# Alox5ap Arachidonate 5-lipoxygenase-activating protein in Mus musculus

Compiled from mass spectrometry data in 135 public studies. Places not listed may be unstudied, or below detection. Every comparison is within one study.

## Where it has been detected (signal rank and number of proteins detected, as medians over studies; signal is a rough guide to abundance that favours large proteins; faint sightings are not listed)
  Hoxb8-derived neutrophils — rank 64 of 3900 (1 study)
  blood myeloid cells — rank 80 of 6000 (1 study)
  peritoneal macrophages — rank 95 of 6800 (1 study)
  liver-recruited macrophages — rank 87 of 4600 (1 study)
  alveolar macrophages — rank 98 of 4000 (1 study)
  calvaria — rank 130 of 4600 (1 study)
  spinal cord macrophages — rank 180 of 8400 (1 study)
  bone marrow-derived macrophages (Mus musculus with Mycobacterium avium) — rank 99 of 2100 (1 study)
  bone marrow neutrophils — rank 160 of 4000 (3 studies, 140 to 1200)
  microglia — rank 280 of 6000 (9 studies, middle half 180 to 380)
  pelvis — rank 320 of 6100 (1 study)
  blood basophils — rank 260 of 3700 (1 study)
  forearm bone — rank 360 of 6400 (1 study)
  cultured microglia — rank 390 of 7000 (1 study)
  J774A.1 cells — rank 370 of 5900 (1 study)
  femur — rank 400 of 6200 (1 study)
  bone marrow-derived macrophages — rank 390 of 5100 (11 studies, middle half 160 to 1100)
  monocytic MDSCs — rank 270 of 1900 (1 study)
  preosteoclasts — rank 490 of 5600 (1 study)
  peritoneal exudate cells — rank 480 of 4700 (1 study)
  bone marrow — rank 490 of 4400 (4 studies, 210 to 1100)
  MutuDC cells — rank 590 of 6400 (1 study)
  lung neutrophils — rank 540 of 4000 (2 studies, 180 to 890)
  cecal submucosal edema — rank 400 of 2100 (1 study)
  mast cells — rank 730 of 6600 (1 study)
  bone marrow myeloid cells — rank 160 of 300 (1 study)
  gonadal white adipocytes — rank 810 of 7600 (1 study)
  BMA3.1A7 cells — rank 690 of 5500 (1 study)
  splenic red pulp macrophages — rank 780 of 6400 (1 study)
  bone marrow-derived dendritic cells (Mus musculus with Murine coronavirus) — rank 550 of 2600 (1 study)
  bone marrow monocytes — rank 730 of 4100 (1 study)
  RAW264.7 cells — rank 870 of 5100 (4 studies, 550 to 1300)
  IMG microglial cells — rank 1100 of 7700 (2 studies, 930 to 1300)
  inhibitory forebrain neurons — rank 790 of 3800 (1 study)
  bone marrow inflammatory monocytes — rank 1100 of 6700 (1 study)
  leukemia stem cells — rank 1100 of 6100 (2 studies, 290 to 1900)
  fetal liver HSPCs — rank 860 of 3800 (1 study)
  hematopoietic progenitor cells — rank 1200 of 6600 (1 study)
  peritoneal mast cells — rank 1000 of 4700 (1 study)
  subcutaneous white adipose tissue — rank 1300 of 6100 (3 studies, 1300 to 3200)
  visceral adipose tissue — rank 1600 of 8700 (1 study)
  paw skin — rank 1400 of 6900 (2 studies, 1400 to 1500)
  BV-2 cells — rank 1400 of 6200 (3 studies, 960 to 3100)
  thoracic aorta — rank 1700 of 7900 (1 study)
  immortalized macrophages — rank 1400 of 4900 (1 study)
  subcutaneous adipose tissue — rank 1800 of 8700 (1 study)
  lung — rank 1800 of 7900 (7 studies, 1000 to 3700)
  saliva — rank 1100 of 2700 (1 study)
  osteoclasts — rank 1300 of 3400 (1 study)
  cardiomyocytes — rank 1600 of 5500 (1 study)
  spleen — rank 2000 of 8100 (7 studies, 870 to 3500)
  epididymal white adipose tissue — rank 1900 of 6700 (2 studies, 1600 to 2100)
  colon — rank 2100 of 7500 (5 studies, 1800 to 4500)
  bone marrow-derived dendritic cells — rank 1300 of 2900 (2 studies, 510 to 2100)
  aorta — rank 1700 of 4800 (1 study)
  immortalized bone marrow-derived macrophages — rank 1900 of 5700 (2 studies, 750 to 3100)
  Paneth cells (Mus musculus with Salmonella enterica) — rank 1800 of 4600 (1 study)
  sciatic nerve — rank 2200 of 7000 (3 studies, 960 to 2800)
  Hoxb8 progenitor cells — rank 1900 of 4800 (1 study)
  skin — rank 2000 of 5500 (2 studies, 980 to 3100)
  synovial fluid — rank 1300 of 2000 (1 study)
  lineage-negative bone marrow cells — rank 2000 of 4000 (1 study)
  thymus — rank 2800 of 7900 (2 studies, 2600 to 3000)
  AML cells — rank 2400 of 5600 (1 study)
  jejunum — rank 2800 of 7600 (2 studies, 2100 to 3600)
  CD4+ T cells — rank 2900 of 7200 (2 studies, 1100 to 4700)
  blood progenitor cells — rank 3200 of 8300 (1 study)
  adipose tissue — rank 2900 of 6500 (1 study)
  colon (Mus musculus with Citrobacter rodentium) — rank 2500 of 4700 (1 study)
  N9 microglia — rank 2900 of 6300 (1 study)
  Paneth cells — rank 2500 of 4600 (1 study)
  stomach — rank 3500 of 8000 (2 studies, 2600 to 4500)
  skeletal muscle — rank 3600 of 7500 (2 studies, 2700 to 4500)
  brain endothelial cells — rank 3400 of 6400 (2 studies, 1800 to 4900)
  brown adipose tissue — rank 3300 of 6000 (3 studies, 2700 to 4100)
  right ventricle — rank 3100 of 4800 (2 studies, 2900 to 3200)
  soleus muscle — rank 2900 of 4200 (1 study)
  dorsal root ganglion — rank 4300 of 8800 (2 studies, 4100 to 4400)
  liver — rank 3800 of 6800 (7 studies, 1400 to 4900)
  pancreas — rank 4100 of 7900 (1 study)
  distal colon — rank 3600 of 6000 (1 study)
  kidney glomerulus — rank 4400 of 8800 (1 study)
  gonadal adipose tissue — rank 3800 of 6400 (1 study)
  hippocampus — rank 3600 of 5400 (2 studies, 2700 to 4400)
  T cells — rank 3900 of 6100 (1 study)
  glomeruli — rank 5100 of 9700 (1 study)
  Ba/F3 cells — rank 4000 of 5700 (1 study)
  forebrain — rank 5100 of 7600 (1 study)

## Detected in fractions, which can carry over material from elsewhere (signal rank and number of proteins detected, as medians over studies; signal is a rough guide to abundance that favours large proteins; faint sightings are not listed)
  bone marrow, membranes — rank 180 of 8500 (1 study)
  splenic dendritic cells, intracellular compartment — rank 130 of 1500 (1 study)
  splenic dendritic cells, plasma membrane — rank 200 of 1400 (1 study)
  J774 macrophages, light membranes — rank 490 of 3100 (1 study)
  bone marrow neutrophils, neutrophil extracellular traps — rank 630 of 4600 (1 study)
  bone marrow-derived macrophages, phagosomes — rank 440 of 2100 (1 study)
  bone marrow neutrophils, neutrophil extracellular traps (Mus musculus with SFTS virus) — rank 740 of 4200 (1 study)

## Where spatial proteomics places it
  nucleus — liver

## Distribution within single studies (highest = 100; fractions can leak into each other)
  microglia 100, cultured microglia 40, BV-2 cells 10
  bone marrow 100, spleen 61, subcutaneous white adipose tissue 30, gonadal adipose tissue 24
  paw skin 100, sciatic nerve 54, dorsal root ganglion 20, dorsal spinal cord 17

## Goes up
  cultured dorsal root ganglion explants of adult wild-type mice | oxaliplatin (25 uM, 48 h) vs vehicle | 1.5× (n=4)
  medium conditioned for 24 h by gonadal white adipose tissue adipocytes from high-fat-diet-fed mice | medium from Atg7 knockout adipocytes vs medium from wild type adipocytes, both on high-fat diet | 3.4× (n=4)
  neutrophils differentiated from mouse Hoxb8 cells for 4 days vs mouse Hoxb8 cell-derived progenitors, before differentiation | day 4 neutrophils vs day 0 progenitors, control cells | 36× (n=3)
  immortalized bone-marrow-derived macrophages from mice | Pam3CSK4 (100 ng/mL, 6 h) vs untreated | 2.7× (n=3)
  immortalized bone-marrow-derived macrophages from mice | Pam3CSK4 priming then transfected Kdo2-lipid A vs untreated | 2.3× (n=3)
  immortalized bone-marrow-derived macrophages from mice | Pam3CSK4 priming then transfected lipid IVa vs untreated | 2.8× (n=3)
  kidney of mice with hepatocyte-specific Uox deletion and control mice | liver-specific Uox knockout vs control | 2.4× (n=6)
  liver of male C57BL/6 mice | CCl4 vs olive oil control | 2.3× (n=3)
  lungs of adult mice with doxycycline-inducible Nedd4-2 deletion in lung epithelial cells and littermate controls | Nedd4-2 conditional knockout vs control, both on vehicle food | 2.2× (n=8)
  lung of adult male C57BL/6 mice | LPS vs saline control | 2.7× (n=3)
  lung tissue of mice | bleomycin vs saline, in Vcan heterozygous mice | 2.9× (n=3)
  cultured primary mouse mast cells | IgE and IL-33 vs untreated | 1.9× (n=4)
  pancreas of mice | cerulein-induced acute pancreatitis vs sham | 3.9× (n=6)
  proximal colon of mice | treated vs untreated | 3.7× (n=8)
  back skin of adult mice | imiquimod with vehicle gel vs vehicle gel only | 2.5× (n=6)
  spleen of C57BL/6J mice | 4 weeks vs 1 week of age | 1.9× (n=10)
  superior mesenteric artery of 14-week-old mice | smooth muscle-specific LRP1 knockout vs wild type | 2.1× (n=4)

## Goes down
  B cells purified from lymph nodes of adult C57BL/6 mice | anti-IgM + anti-CD40 + IL-4 (40 h) vs naive | 7.8× (n=3)
  immortalized adult-derived mouse microglial (IMG) cells | LPS (24 h) vs untreated, in Kdm5b knockout cells | 1.7× (n=3)
  immortalized mouse macrophages (wild type) | LPS (6 h) vs untreated | 2.4× (n=3)
  immortalized mouse macrophages (wild type) | LPS (24 h) vs untreated | 2.9× (n=3)
  immortalized mouse macrophages with CRISPR MARCKS knockout | LPS (6 h) vs untreated, in MARCKS knockout cells | 2.2× (n=3)
  immortalized mouse macrophages with CRISPR MARCKS knockout | LPS (24 h) vs untreated, in MARCKS knockout cells | 2.3× (n=3)
  liver of male C57BL/6 mice | NPLC0393 vs no NPLC0393, both with CCl4 | 2.2× (n=3)
  liver of C57BL/6J mice | 4 weeks vs 1 week of age | 3.4× (n=10)
  lungs of adult mice with doxycycline-inducible Nedd4-2 deletion in lung epithelial cells and littermate controls | pirfenidone vs vehicle in Nedd4-2 conditional knockout mice | 2.2× (n=8)
  cultured primary mouse mast cells | IL-4 vs untreated | 1.9× (n=4)
  cultured primary mouse mast cells | IgE and IL-4 vs untreated | 1.8× (n=4)
  back skin of adult mice | zileuton vs vehicle gel, both with imiquimod | 2.3× (n=6)
  back skin of adult mice | cligosiban vs vehicle gel, both with imiquimod | 2.6× (n=6)
  back skin of adult mice | anti-IL-17RA antibody vs vehicle gel, both with imiquimod | 1.9× (n=6)

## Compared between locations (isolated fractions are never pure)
  Mus musculus | isolated brain endothelial cells vs full brain tissue | quantified only in Brain endothelial cells (n=4)
  Mus musculus | cTECs vs mTECs | 2.4× lower (n=3)
  Mus musculus | Lgr5-high cells vs Lgr5-low cells | 2.4× higher (n=12)
  Mus musculus | sorted mast cells vs total peritoneal exudate cells | 3.6× lower (n=6)